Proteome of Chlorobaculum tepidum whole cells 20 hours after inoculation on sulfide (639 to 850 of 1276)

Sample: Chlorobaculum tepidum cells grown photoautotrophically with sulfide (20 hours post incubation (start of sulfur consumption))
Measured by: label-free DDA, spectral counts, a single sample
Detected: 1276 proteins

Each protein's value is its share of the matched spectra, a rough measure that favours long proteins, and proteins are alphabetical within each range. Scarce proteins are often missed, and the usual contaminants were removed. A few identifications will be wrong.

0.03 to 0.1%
{"gene": "argC", "protein name": "N-acetyl-gamma-glutamyl-phosphate reductase"}
{"gene": "bchC", "protein name": "2-desacetyl-2-hydroxyethyl bacteriochlorophyllide A dehydrogenase"}
{"gene": "bchL", "protein name": "Light-independent protochlorophyllide reductase iron-sulfur ATP-binding protein"}
{"gene": "bchQ", "protein name": "Bacteriochlorophyllide d C-8(2)-methyltransferase"}
{"gene": "bchX", "protein name": "Chlorophyllide reductase, BchX subunit"}
{"gene": "bshC", "protein name": "Putative cysteine ligase BshC"}
{"gene": "csmX", "protein name": "Chlorosome envelope protein X"}
{"gene": "CT0058", "protein name": "HIT family protein"}
{"gene": "CT0060", "protein name": "Fibrobacter succinogenes major paralogous domain-containing protein"}
{"gene": "CT0078", "protein name": "Protein BatD"}
{"gene": "CT0187", "protein name": "Metallo-beta-lactamase domain-containing protein"}
{"gene": "CT0219", "protein name": "Glycosyl transferase"}
{"gene": "CT0235", "protein name": "PTS system, IIA component"}
{"gene": "CT0249", "protein name": "Glutathione S-transferase, fosfomycin resistance protein, putative"}
{"gene": "CT0265", "protein name": "BFN domain-containing protein"}
{"gene": "CT0309", "protein name": "mannose-1-phosphate guanylyltransferase"}
{"gene": "CT0376", "protein name": "FusA/NodT family protein"}
{"gene": "CT0565", "protein name": "Oxidoreductase, FAD-binding"}
{"gene": "CT0650", "protein name": "alanine dehydrogenase"}
{"gene": "CT0854", "protein name": "Iron-sulfur cluster-binding protein, gltD family"}
{"gene": "CT0924", "protein name": "DUF3467 domain-containing protein"}
{"gene": "CT1051", "protein name": "CBS domain-containing protein"}
{"gene": "CT1052", "protein name": "Peptidase, M20/M25/M40 family"}
{"gene": "CT1072", "protein name": "Thiol:disulfide interchange protein DsbE, putative"}
{"gene": "CT1160", "protein name": "site-specific DNA-methyltransferase (adenine-specific)"}
{"gene": "CT1170", "protein name": "START domain-containing protein"}
{"gene": "CT1178", "protein name": "Lipoprotein"}
{"gene": "CT1181", "protein name": "DHH family protein"}
{"gene": "CT1348", "protein name": "Membrane fusion efflux protein, putative"}
{"gene": "CT1396", "protein name": "histidine kinase"}
{"gene": "CT1437", "protein name": "6-carboxy-5,6,7,8-tetrahydropterin synthase"}
{"gene": "CT1509", "protein name": "CAAX prenyl protease 1, putative"}
{"gene": "CT1712", "protein name": "Para-aminobenzoate synthetase, putative"}
{"gene": "CT1721", "protein name": "Dicarboxylate transport domain-containing protein"}
{"gene": "CT1766", "protein name": "3-oxoacyl-(Acyl-carrier-protein) reductase, putative"}
{"gene": "CT1882", "protein name": "Glycosyl transferase"}
{"gene": "CT1920", "protein name": "Uncharacterized protein"}
{"gene": "CT1931", "protein name": "Dihydroflavonol 4-reductase family"}
{"gene": "CT2096", "protein name": "Organic solvent tolerance-like N-terminal domain-containing protein"}
{"gene": "CT2131", "protein name": "Uncharacterized protein"}
{"gene": "CT2145", "protein name": "Peptidase, M24 family protein"}
{"gene": "CT2204", "protein name": "Glycosyl transferase family 1 domain-containing protein"}
{"gene": "CT2245", "protein name": "Uncharacterized protein"}
{"gene": "dnaG", "protein name": "DNA primase"}
{"gene": "dsbD", "protein name": "Thiol:disulfide interchange protein DsbD"}
{"gene": "dsrM", "protein name": "DsrM protein"}
{"gene": "fni", "protein name": "Isopentenyl-diphosphate delta-isomerase"}
{"gene": "ftsA", "protein name": "Cell division protein FtsA"}
{"gene": "hflX", "protein name": "GTPase HflX"}
{"gene": "hisB", "protein name": "Imidazoleglycerol-phosphate dehydratase"}
{"gene": "hisH", "protein name": "Imidazole glycerol phosphate synthase subunit HisH"}
{"gene": "hslV", "protein name": "ATP-dependent protease subunit HslV"}
{"gene": "ispD", "protein name": "2-C-methyl-D-erythritol 4-phosphate cytidylyltransferase"}
{"gene": "ispH", "protein name": "4-hydroxy-3-methylbut-2-enyl diphosphate reductase"}
{"gene": "menB", "protein name": "1,4-dihydroxy-2-naphthoyl-CoA synthase"}
{"gene": "menD", "protein name": "2-succinyl-5-enolpyruvyl-6-hydroxy-3-cyclohexene-1-carboxylate synthase"}
{"gene": "mtd", "protein name": "Methylenetetrahydrofolate dehydrogenase"}
{"gene": "murD", "protein name": "UDP-N-acetylmuramoylalanine--D-glutamate ligase"}
{"gene": "mutS2", "protein name": "Endonuclease MutS2"}
{"gene": "nadE", "protein name": "NH(3)-dependent NAD(+) synthetase"}
{"gene": "nuoH", "protein name": "NADH-quinone oxidoreductase subunit H"}
{"gene": "panC", "protein name": "Pantothenate synthetase"}
{"gene": "pdxA", "protein name": "Pyridoxal phosphate biosynthetic protein PdxA"}
{"gene": "pepP", "protein name": "Aminopeptidase P"}
{"gene": "pgl", "protein name": "6-phosphogluconolactonase"}
{"gene": "proB", "protein name": "Glutamate 5-kinase"}
{"gene": "ptsH", "protein name": "Phosphocarrier protein HPr"}
{"gene": "purQ", "protein name": "Phosphoribosylformylglycinamidine synthase subunit PurQ"}
{"gene": "recC", "protein name": "RecBCD enzyme subunit RecC"}
{"gene": "ribF", "protein name": "Riboflavin biosynthesis protein"}
{"gene": "rlmN", "protein name": "Probable dual-specificity RNA methyltransferase RlmN"}
{"gene": "rpmC", "protein name": "Large ribosomal subunit protein uL29"}
{"gene": "ruvB", "protein name": "Holliday junction branch migration complex subunit RuvB"}
{"gene": "smc", "protein name": "Chromosome partition protein Smc"}
{"gene": "soxX", "protein name": "Sulfur oxidation protein SoxX"}
{"gene": "thrB", "protein name": "Homoserine kinase"}
{"gene": "thyX", "protein name": "FAD-dependent thymidylate synthase"}
{"gene": "tpiA", "protein name": "Triosephosphate isomerase"}
{"gene": "trpD", "protein name": "Anthranilate phosphoribosyltransferase"}

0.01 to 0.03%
{"symbol": "accD", "protein": "Acetyl-coenzyme A carboxylase carboxyl transferase subunit beta"}
{"symbol": "aroQ", "protein": "3-dehydroquinate dehydratase"}
{"symbol": "atpC", "protein": "ATP synthase epsilon chain"}
{"symbol": "bioF-2", "protein": "8-amino-7-oxononanoate synthase"}
{"symbol": "cbiA-1", "protein": "Cobyrinate a,c-diamide synthase"}
{"symbol": "cobQ", "protein": "Cobyric acid synthase"}
{"symbol": "CT0009", "protein": "Uncharacterized RNA methyltransferase CT0009"}
{"symbol": "CT0086", "protein": "Uncharacterized protein"}
{"symbol": "CT0103", "protein": "peptide-methionine (R)-S-oxide reductase"}
{"symbol": "CT0170", "protein": "FAD-binding PCMH-type domain-containing protein"}
{"symbol": "CT0177", "protein": "Proline iminopeptidase, putative"}
{"symbol": "CT0213", "protein": "Uncharacterized protein"}
{"symbol": "CT0220", "protein": "Glucosamine inositolphosphorylceramide transferase 1 N-terminal domain-containing protein"}
{"symbol": "CT0259", "protein": "ABC transporter, ATP-binding protein"}
{"symbol": "CT0275", "protein": "Flavinylation-associated cytochrome domain-containing protein"}
{"symbol": "CT0326", "protein": "ABC transporter, ATP-binding protein"}
{"symbol": "CT0373", "protein": "Oxidoreductase, Gfo/Idh/MocA family"}
{"symbol": "CT0389", "protein": "Cobalt chelatase CbiK, putative"}
{"symbol": "CT0456", "protein": "Lycopene cyclase"}
{"symbol": "CT0464", "protein": "Membrane fusion protein, putative"}
{"symbol": "CT0551", "protein": "ABC-type export system, membrane protein"}
{"symbol": "CT0552", "protein": "ABC-type export system, ATP-binding subunit"}
{"symbol": "CT0568", "protein": "Cell shape-determining protein MreC"}
{"symbol": "CT0609", "protein": "Sepiapterin reductase"}
{"symbol": "CT0613", "protein": "3-isopropylmalate dehydratase"}
{"symbol": "CT0629", "protein": "PTS system, IIA component"}
{"symbol": "CT0633", "protein": "ExbB/TolQ family protein"}
{"symbol": "CT0634", "protein": "ExbD/TolR family protein"}
{"symbol": "CT0725", "protein": "Calcineurin-like phosphoesterase domain-containing protein"}
{"symbol": "CT0729", "protein": "Nudix/MutT family protein"}
{"symbol": "CT0740", "protein": "Membrane protein, putative"}
{"symbol": "CT0744", "protein": "Cytosolic long-chain acyl-CoA thioester hydrolase family protein"}
{"symbol": "CT0745", "protein": "Fibronectin-binding protein, putative"}
{"symbol": "CT0836", "protein": "Internalin-related protein"}
{"symbol": "CT0880", "protein": "Uncharacterized protein"}
{"symbol": "CT0906", "protein": "DNA-dependent ATPase, SNF2 family protein"}
{"symbol": "CT0909", "protein": "Uncharacterized protein"}
{"symbol": "CT0957", "protein": "Endonuclease/exonuclease/phosphatase domain-containing protein"}
{"symbol": "CT0995", "protein": "Divinyl chlorophyllide a 8-vinyl-reductase, chloroplastic"}
{"symbol": "CT1035", "protein": "Uncharacterized protein"}
{"symbol": "CT1040", "protein": "Methyltransferase, putative"}
{"symbol": "CT1076", "protein": "NAD(P)-binding domain-containing protein"}
{"symbol": "CT1197", "protein": "Chlorobiumquinone synthase BchC related protein"}
{"symbol": "CT1205", "protein": "PASTA domain-containing protein"}
{"symbol": "CT1212", "protein": "DUF4292 domain-containing protein"}
{"symbol": "CT1225", "protein": "N-acetylmuramoyl-L-alanine amidase"}
{"symbol": "CT1300", "protein": "NADPH-dependent FMN reductase-like domain-containing protein"}
{"symbol": "CT1304", "protein": "Uncharacterized protein"}
{"symbol": "CT1305", "protein": "Uncharacterized protein"}
{"symbol": "CT1308", "protein": "Oxidoreductase, short-chain dehydrogenase/reductase family"}
{"symbol": "CT1314", "protein": "Uncharacterized protein"}
{"symbol": "CT1356", "protein": "A-factor biosynthesis hotdog domain-containing protein"}
{"symbol": "CT1364", "protein": "Peptide ABC transporter, permease protein, putative"}
{"symbol": "CT1399", "protein": "HTH HARE-type domain-containing protein"}
{"symbol": "CT1412", "protein": "Transcriptional regulator, AsnC family"}
{"symbol": "CT1419", "protein": "Bacillithiol biosynthesis deacetylase BshB1"}
{"symbol": "CT1440", "protein": "MoaA/nifB/pqqE family protein"}
{"symbol": "CT1510", "protein": "Carbon-nitrogen hydrolase family protein"}
{"symbol": "CT1586", "protein": "MotA/TolQ/ExbB proton channel family protein"}
{"symbol": "CT1606", "protein": "DNA polymerase III, delta subunit, putative"}
{"symbol": "CT1769", "protein": "DUF3618 domain-containing protein"}
{"symbol": "CT1827", "protein": "SPOR domain-containing protein"}
{"symbol": "CT1852", "protein": "ATPase, ParA family"}
{"symbol": "CT1856", "protein": "Serine esterase"}
{"symbol": "CT1901", "protein": "ABC transporter, ATP-binding protein"}
{"symbol": "CT1906", "protein": "HD/PDEase domain-containing protein"}
{"symbol": "CT1907", "protein": "Gas vesicle protein"}
{"symbol": "CT1932", "protein": "Peptidase, M16 family"}
{"symbol": "CT1976", "protein": "CRISPR-associated protein, CT1976 family"}
{"symbol": "CT1979", "protein": "DUF4438 domain-containing protein"}
{"symbol": "CT1998", "protein": "TPR domain protein"}
{"symbol": "CT2007", "protein": "Glucokinase, putative"}
{"symbol": "CT2111", "protein": "DUF177 domain-containing protein"}
{"symbol": "CT2216", "protein": "Ysc84 actin-binding domain-containing protein"}
{"symbol": "CT2230", "protein": "Toluene transport protein, putative"}
{"symbol": "CT2270", "protein": "Acyloxyacyl hydrolase"}
{"symbol": "ctpA-2", "protein": "Carboxyl-terminal protease"}
{"symbol": "cydA", "protein": "Cytochrome d ubiquinol oxidase, subunit I"}
{"symbol": "dapF", "protein": "Diaminopimelate epimerase"}
{"symbol": "deaD-2", "protein": "DEAD-box ATP-dependent RNA helicase RhpA"}
{"symbol": "def", "protein": "Peptide deformylase"}
{"symbol": "etfB", "protein": "Electron transfer flavoprotein subunit beta"}
{"symbol": "fadD", "protein": "Long-chain-fatty-acid--CoA ligase"}
{"symbol": "fld", "protein": "Flavodoxin"}
{"symbol": "folC", "protein": "Dihydrofolate synthase/folylpolyglutamate synthase"}
{"symbol": "folE", "protein": "GTP cyclohydrolase 1"}
{"symbol": "ftsE", "protein": "Cell division ATP-binding protein FtsE"}
{"symbol": "ftsI", "protein": "Penicillin-binding protein 3"}
{"symbol": "groES-2", "protein": "Chaperonin, 10 kDa"}
{"symbol": "hisI", "protein": "Phosphoribosyl-AMP cyclohydrolase"}
{"symbol": "hppA", "protein": "K(+)-insensitive pyrophosphate-energized proton pump"}
{"symbol": "hsdM-1", "protein": "site-specific DNA-methyltransferase (adenine-specific)"}
{"symbol": "hydA", "protein": "Hydrogenase/sulfur reductase, alpha subunit"}
{"symbol": "imp", "protein": "Histidinol-phosphatase"}
{"symbol": "ispE", "protein": "4-diphosphocytidyl-2-C-methyl-D-erythritol kinase"}
{"symbol": "kdsA", "protein": "3-deoxy-8-phosphooctulonate synthase"}
{"symbol": "lpxD", "protein": "UDP-3-O-acylglucosamine N-acyltransferase"}
{"symbol": "metXA", "protein": "Homoserine O-acetyltransferase"}
{"symbol": "mgtE", "protein": "Magnesium transporter MgtE"}
{"symbol": "mnmA", "protein": "tRNA-specific 2-thiouridylase MnmA"}
{"symbol": "mnmG", "protein": "tRNA uridine 5-carboxymethylaminomethyl modification enzyme MnmG"}
{"symbol": "moaCB", "protein": "Molybdenum cofactor biosynthesis bifunctional protein"}
{"symbol": "mobBA", "protein": "Probable molybdenum cofactor guanylyltransferase"}
{"symbol": "modE", "protein": "Molybdenum transport protein ModE"}
{"symbol": "msrA", "protein": "Peptide methionine sulfoxide reductase MsrA"}
{"symbol": "murI", "protein": "Glutamate racemase"}
{"symbol": "mvhD", "protein": "Hydrogenase, methyl-violgen-reducing type, delta subunit"}
{"symbol": "nadK", "protein": "NAD kinase"}
{"symbol": "ndhB", "protein": "NADH-quinone oxidoreductase subunit N"}
{"symbol": "ndhF", "protein": "NADH dehydrogenase I, subunit 5"}
{"symbol": "nfo", "protein": "Probable endonuclease 4"}
{"symbol": "nth", "protein": "Endonuclease III"}
{"symbol": "pepD", "protein": "Cytosol non-specific dipeptidase"}
{"symbol": "plsC", "protein": "1-acyl-sn-glycerol-3-phosphate acyltransferase"}
{"symbol": "proC", "protein": "Pyrroline-5-carboxylate reductase"}
{"symbol": "purN", "protein": "Phosphoribosylglycinamide formyltransferase"}
{"symbol": "pyrDII", "protein": "Dihydroorotate dehydrogenase, electron transfer subunit"}
{"symbol": "pyrF", "protein": "Orotidine-5'-phosphate decarboxylase"}
{"symbol": "queA", "protein": "S-adenosylmethionine:tRNA ribosyltransferase-isomerase"}
{"symbol": "queC", "protein": "7-cyano-7-deazaguanine synthase"}
{"symbol": "recB", "protein": "RecBCD enzyme subunit RecB"}
{"symbol": "rfbA", "protein": "Glucose-1-phosphate thymidylyltransferase"}
{"symbol": "rimM", "protein": "Ribosome maturation factor RimM"}
{"symbol": "rimP", "protein": "Ribosome maturation factor RimP"}
{"symbol": "rpe", "protein": "Ribulose-phosphate 3-epimerase"}
{"symbol": "rpmA", "protein": "Large ribosomal subunit protein bL27"}
{"symbol": "rpmB", "protein": "Large ribosomal subunit protein bL28"}
{"symbol": "rsmG", "protein": "Ribosomal RNA small subunit methyltransferase G"}
{"symbol": "rsuA", "protein": "Pseudouridine synthase"}
{"symbol": "secY", "protein": "Protein translocase subunit SecY"}
{"symbol": "ssb2", "protein": "Single-stranded DNA-binding protein 2"}
{"symbol": "trx1", "protein": "Thioredoxin 1"}
{"symbol": "uvrB", "protein": "UvrABC system protein B"}